== Homo sapiens Glycogen phosphorylase, muscle form (PYGM) (entries 1 to 183 of 366) ==

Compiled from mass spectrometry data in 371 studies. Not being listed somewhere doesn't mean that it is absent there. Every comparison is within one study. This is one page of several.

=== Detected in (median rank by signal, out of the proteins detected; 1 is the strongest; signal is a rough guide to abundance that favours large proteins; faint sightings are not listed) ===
• sweat — rank 7 of 920 (2 studies)
• muscle-tendon tissue — rank 15 of 3000 (1 study)
• type 2 skeletal muscle fibers — rank 15 of 1900 (1 study)
• skeletal muscle — rank 17 of 2100 (17 studies, middle half 14 to 23)
• skeletal muscle fibers — rank 18 of 2200 (7 studies, 7 to 39)
• soleus muscle — rank 28 of 4700 (2 studies, 17 to 39)
• type 1 skeletal muscle fibers — rank 20 of 1900 (1 study)
• HT-29 cells — rank 91 of 9100 (3 studies, 64 to 5000)
• iPSC-derived retinal pigment epithelium — rank 170 of 7600 (1 study)
• medulla oblongata — rank 110 of 2900 (1 study)
• CA1 region of hippocampus — rank 190 of 5300 (1 study)
• left ventricle myocardium — rank 140 of 2700 (2 studies)
• right ventricle myocardium — rank 140 of 2600 (1 study)
• trophectoderm-like cells — rank 260 of 8600 (1 study)
• cardiac microtissue — rank 180 of 3300 (1 study)
• entorhinal cortex — rank 220 of 4800 (1 study)
• premotor cortex — rank 190 of 3700 (1 study)
• occipital cortex — rank 200 of 3800 (1 study)
• parietal cortex — rank 200 of 3700 (1 study)
• perirhinal cortex — rank 230 of 4900 (1 study)
• IMR-90 cells — rank 290 of 7500 (1 study)
• brainstem — rank 220 of 4000 (1 study)
• Purkinje cells — rank 200 of 3400 (1 study)
• MV4-11 cells — rank 330 of 8100 (2 studies, 280 to 390)
• skeletal muscle interstitial fluid — rank 76 of 380 (1 study)
• left atrium — rank 290 of 5300 (1 study)
• retinal pigment epithelium — rank 340 of 7100 (1 study)
• right atrium — rank 300 of 5200 (2 studies)
• temporal lobe — rank 270 of 3800 (1 study)
• olfactory bulb — rank 250 of 3000 (2 studies, 230 to 270)
• anus — rank 230 of 2600 (1 study)
• heart left ventricle — rank 270 of 3100 (5 studies, 220 to 690)
• Panc-1 cells — rank 430 of 7800 (3 studies, 320 to 1700)
• pheochromocytoma cells — rank 290 of 3600 (1 study)
• dentate gyrus — rank 370 of 4900 (1 study)
• left ventricle — rank 380 of 5000 (5 studies, 200 to 1100)
• left atrial appendage — rank 260 of 2200 (1 study)
• platelets — rank 350 of 3500 (3 studies, 240 to 1900)
• cerebellum — rank 360 of 3700 (5 studies, 170 to 820)
• cerebral cortex — rank 440 of 5500 (5 studies, 270 to 540)
• cholangiocytes — rank 530 of 7500 (1 study)
• iris — rank 350 of 2800 (1 study)
• myocardium — rank 370 of 2800 (1 study)
• white matter — rank 350 of 2600 (5 studies, 230 to 500)
• retina — rank 450 of 4100 (2 studies, 170 to 730)
• intervertebral disc — rank 260 of 1400 (1 study)
• interventricular septum — rank 540 of 5400 (1 study)
• brain — rank 500 of 4700 (5 studies, 170 to 1100)
• seminal vesicle — rank 320 of 1800 (1 study)
• outer annulus fibrosus — rank 310 of 1500 (1 study)
• heart — rank 430 of 2800 (5 studies, 82 to 610)
• iPSC-derived macrophages — rank 670 of 6400 (2 studies, 500 to 840)
• occipital artery — rank 560 of 4200 (1 study)
• hippocampus — rank 570 of 4200 (3 studies, 130 to 570)
• liver — rank 610 of 4800 (9 studies, middle half 360 to 1900)
• trigeminal ganglion — rank 430 of 2300 (1 study)
• dorsolateral prefrontal cortex — rank 490 of 2800 (1 study)
• iPSC-derived neurons — rank 680 of 5500 (2 studies, 560 to 800)
• stem cell-derived cardiomyocyte aggregates — rank 590 of 4000 (1 study)
• SW1463 cells — rank 880 of 8600 (1 study)
• right atrial appendage — rank 610 of 3900 (1 study)
• head and neck squamous cell carcinoma tumor — rank 970 of 9200 (1 study)
• feces (microbial community with Homo sapiens) — rank 420 of 1600 (2 studies, 78 to 750)
• colorectal adenoma — rank 760 of 5200 (2 studies, 320 to 1200)
• inner annulus fibrosus — rank 330 of 970 (1 study)
• MCF10A cells — rank 910 of 7300 (4 studies, 110 to 1900)
• frontal cortex — rank 640 of 3500 (6 studies, 220 to 820)
• nucleus pulposus — rank 310 of 830 (1 study)
• temporal cortex — rank 770 of 4800 (2 studies, 740 to 790)
• skull bone marrow — rank 750 of 4300 (1 study)
• prefrontal cortex — rank 460 of 1600 (3 studies, 360 to 520)
• ReN-derived astrocytes — rank 550 of 2300 (1 study)
• RPMI 8226 cells — rank 460 of 1600 (1 study)
• meninges — rank 610 of 2800 (2 studies, 330 to 890)
• endometrium — rank 740 of 4000 (1 study)
• MIA PaCa-2 cells — rank 940 of 6400 (4 studies, 370 to 3400)
• SK-MEL-2 cells — rank 1000 of 8000 (1 study)
• iPSC-derived cardioids — rank 830 of 4600 (1 study)
• iPSC-derived cardiomyocytes — rank 960 of 6000 (7 studies, 130 to 1300)
• pelvis — rank 920 of 5400 (1 study)
• hCMEC/D3 cells — rank 930 of 5500 (2 studies, 580 to 1300)
• brain capillary — rank 250 of 390 (1 study)
• glioblastoma — rank 1200 of 8300 (2 studies, 720 to 1600)
• sensorimotor cortex — rank 730 of 3200 (1 study)
• amygdala — rank 540 of 1700 (1 study)
• cardiac organoids — rank 940 of 5200 (2 studies, 610 to 1300)
• subcutaneous adipose tissue — rank 820 of 3900 (2 studies, 230 to 1400)
• middle temporal gyrus — rank 740 of 3200 (1 study)
• choroid plexus organoids — rank 1000 of 6300 (1 study)
• mitral valve — rank 720 of 3000 (1 study)
• cerebral arteries — rank 280 of 430 (1 study)
• high-grade glioma — rank 910 of 4600 (1 study)
• brain parenchyma — rank 320 of 570 (1 study)
• lymphoma cell lines — rank 1300 of 9100 (1 study)
• cerebellar cortex — rank 540 of 1500 (1 study)
• substantia nigra — rank 810 of 3200 (4 studies, 320 to 1200)
• surgical drain fluid — rank 600 of 1700 (1 study)
• adrenal gland — rank 1200 of 6300 (3 studies, 630 to 3700)
• drain fluid — rank 570 of 1500 (1 study)
• midbrain organoids — rank 1200 of 6300 (1 study)
• brain microvascular endothelial cells — rank 1200 of 5900 (2 studies, 940 to 1400)
• colon submucosa/wall — rank 860 of 3000 (1 study)
• temporal artery — rank 1100 of 4200 (1 study)
• SiHa cells — rank 640 of 1400 (1 study)
• Mast97 cells — rank 1600 of 8700 (1 study)
• iPSC-derived cardiac cells — rank 1500 of 6800 (1 study)
• C-33 A cells — rank 660 of 1400 (1 study)
• decidua — rank 780 of 1900 (1 study)
• aortic smooth muscle cells — rank 1400 of 5300 (1 study)
• A549 cells — rank 1600 of 7500 (7 studies, 220 to 5100)
• sural nerve — rank 580 of 920 (1 study)
• skin — rank 1200 of 4200 (4 studies, 710 to 2600)
• synovial membrane — rank 1600 of 7000 (1 study)
• Huh7 xenograft tumor (Homo sapiens with Mus musculus) — rank 1300 of 4400 (1 study)
• motor cortex — rank 1100 of 3000 (1 study)
• LPS141 cells — rank 1800 of 8200 (1 study)
• femoral artery — rank 1200 of 3600 (1 study)
• KCNR cells — rank 1900 of 8700 (1 study)
• UMRC-2 cells — rank 990 of 2400 (1 study)
• RCC4 cells — rank 1600 of 6300 (1 study)
• leukemic stem/progenitor cells — rank 1800 of 7800 (1 study)
• bone marrow stromal stem cells — rank 1200 of 3700 (1 study)
• neural progenitor cells — rank 1800 of 7500 (2 studies, 890 to 2700)
• NCI-H2030 cells — rank 1700 of 6500 (2 studies, 750 to 2700)
• intestinal organoid monolayers (Homo sapiens with microbial community) — rank 1700 of 6300 (1 study)
• breast — rank 1800 of 7300 (1 study)
• thoracic aorta — rank 1800 of 6800 (1 study)
• MAST109 cells — rank 2000 of 8700 (1 study)
• RD cells — rank 1900 of 7700 (2 studies, 690 to 3100)
• skull — rank 1400 of 4200 (2 studies, 1200 to 1600)
• NCI-H1975 cells — rank 1900 of 7900 (1 study)
• pelvis bone marrow — rank 1600 of 5500 (1 study)
• medulloblastoma — rank 1900 of 7700 (2 studies, 1800 to 2100)
• cerebral organoids — rank 1900 of 6800 (5 studies, 360 to 4100)
• visceral adipose tissue — rank 1100 of 2400 (2 studies, 890 to 1400)
• medulloblastoma tumor — rank 2100 of 8300 (1 study)
• SK-MEL-147 cells — rank 2100 of 8000 (1 study)
• testis — rank 1500 of 3900 (2 studies, 1100 to 1900)
• BE(2)-C cells — rank 2100 of 7400 (1 study)
• oral squamous cell carcinoma tissue — rank 1000 of 1700 (1 study)
• stratum corneum — rank 1500 of 3500 (1 study)
• colorectal tumor — rank 2600 of 10000 (1 study)
• lentoid bodies — rank 2400 of 8700 (1 study)
• A375 cells — rank 2100 of 6400 (4 studies, 500 to 4200)
• macrophages — rank 1600 of 3900 (1 study)
• hippocampal graft (Homo sapiens with Mus musculus) — rank 2300 of 7600 (1 study)
• carotid artery — rank 1200 of 2200 (1 study)
• glioblastoma tumor — rank 1500 of 3100 (1 study)
• thyroid gland — rank 1700 of 4100 (2 studies, 590 to 2900)
• HUVEC — rank 2500 of 8900 (2 studies, 330 to 4700)
• colon goblet cells — rank 2200 of 6800 (1 study)
• urinary bladder — rank 1800 of 4600 (1 study)
• iPSC-derived astrocytes — rank 2300 of 6800 (2 studies, 550 to 4000)
• mobilized peripheral blood CD34+ cells — rank 2500 of 8300 (1 study)
• LX-2 cells — rank 2400 of 7300 (2 studies, 2000 to 2800)
• infrarenal aorta — rank 1300 of 2300 (1 study)
• MO3.13 cells — rank 1400 of 2600 (2 studies, 960 to 1900)
• vertebra — rank 2100 of 5700 (1 study)
• CD8+ T cells — rank 1500 of 2600 (1 study)
• CD4+ T cells — rank 2100 of 5300 (2 studies, 1700 to 2400)
• trophoblast stem cells — rank 1900 of 4400 (1 study)
• podocytes — rank 1400 of 2400 (1 study)
• colon — rank 2000 of 4400 (2 studies, 1200 to 2800)
• T-REx-293 cells — rank 2900 of 8900 (1 study)
• tonsil — rank 1800 of 3600 (2 studies, 230 to 3400)
• LUHMES cells — rank 2100 of 4700 (2 studies, 1900 to 2300)
• KM12 cells — rank 2600 of 6700 (1 study)
• H1299 cells — rank 2500 of 5700 (2 studies, 760 to 4100)
• adrenal medulla — rank 1600 of 2400 (1 study)
• prostate — rank 2300 of 4700 (2 studies, 440 to 4100)
• dermal fibroblasts — rank 2600 of 5900 (3 studies, 2600 to 5200)
• JeKo-1 cells — rank 2500 of 5500 (1 study)
• induced neurons — rank 2900 of 7600 (3 studies, 430 to 5900)
• kidney — rank 1800 of 2800 (2 studies, 1700 to 1900)
• oral squamous cell carcinoma — rank 2300 of 4600 (1 study)
• pancreatic cancer cells — rank 2900 of 7000 (2 studies, 2400 to 3400)
• glioblastoma primary cells — rank 1900 of 3200 (1 study)
• melanoma tumor — rank 1800 of 2700 (1 study)
• MDA-MB-231 cells — rank 2600 of 5600 (8 studies, middle half 2000 to 2800)
• transplanted colon organoids — rank 2400 of 4700 (1 study)
• mature monocyte-derived dendritic cells (Homo sapiens with human herpesvirus 2) — rank 2200 of 3800 (1 study)
• Ewing sarcoma xenograft tumors (Homo sapiens with Mus musculus) — rank 2600 of 5600 (1 study)
• liver metastasis — rank 3000 of 7000 (1 study)